# Rattus norvegicus Ntpcr, Nucleoside-triphosphatase, cancer-related [A0A8I6GIM3]

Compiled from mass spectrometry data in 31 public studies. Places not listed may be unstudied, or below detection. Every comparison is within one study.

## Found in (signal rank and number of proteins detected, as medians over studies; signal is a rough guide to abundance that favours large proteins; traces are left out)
testis	rank 1000 of 4400 (2 studies, 610 to 1400)
spermatids	rank 1500 of 4200 (1 study)
spermatocytes	rank 1800 of 4300 (1 study)
skeletal muscle	rank 1800 of 3400 (1 study)
left ventricle	rank 2300 of 5400 (1 study)
right ventricle	rank 2300 of 5300 (1 study)
spinal cord	rank 2700 of 6700 (2 studies, 2100 to 3300)
kidney tubules	rank 2600 of 5900 (1 study)
submandibular gland	rank 2300 of 4700 (1 study)
liver	rank 2400 of 4600 (3 studies, 2400 to 3300)
heart	rank 2400 of 4600 (5 studies, 1600 to 3600)
heart left ventricle	rank 2000 of 3300 (3 studies, 1300 to 2400)
cerebellar white matter	rank 2700 of 4900 (1 study)
kidney	rank 3600 of 7300 (3 studies, 2000 to 4100)
frontal cortex	rank 3600 of 6700 (1 study)
cerebellum molecular layer	rank 3200 of 5100 (1 study)
left atrium	rank 3400 of 5600 (1 study)
neurointermediate lobe of pituitary	rank 4000 of 7400 (2 studies, 3800 to 4200)
INS-1E cells	rank 4800 of 10000 (1 study)
right atrium	rank 3600 of 5700 (1 study)
lung	rank 4200 of 7600 (2 studies, 3100 to 5300)
glomerulus	rank 3900 of 6200 (1 study)
cardiomyocytes	rank 3700 of 5500 (1 study)
hippocampus	rank 4900 of 8500 (2 studies, 4500 to 5400)

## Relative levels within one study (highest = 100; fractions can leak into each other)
left ventricle 100, right ventricle 97, left atrium 39, right atrium 31
testis 100, kidney 23, skeletal muscle 23, lung 11
fractions of INS-1E cells: membranes 100, cytoplasm 67, whole 52, nucleus 20

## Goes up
7-day myotubes vs undifferentiated myoblasts [membrane-enriched fraction of rat L6 myoblast cell line differentiated into myotubes]: 1.3x (n=3)

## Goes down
iE-DAP (24 h) vs untreated [rat alveolar macrophage NR8383 cells]: 1.5x (n=4)

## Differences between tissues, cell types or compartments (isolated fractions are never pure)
defect callus with scaffold vs contralateral bone, diabetic rats, 21 days [femoral bone tissue of rats]: 1.5x higher (n=4)
nucleus vs total lysate [Rattus norvegicus INS-1E cells]: 2.8x lower (n=3)
left atrium vs left ventricle [heart tissue of rats]: 2.6x lower (n=3)
lung vs kidney [Rattus norvegicus]: 2.3x lower (n=4)
right atrium vs right ventricle [heart tissue of rats]: 3x lower (n=3)
testis vs kidney [Rattus norvegicus]: 4.4x higher (n=4)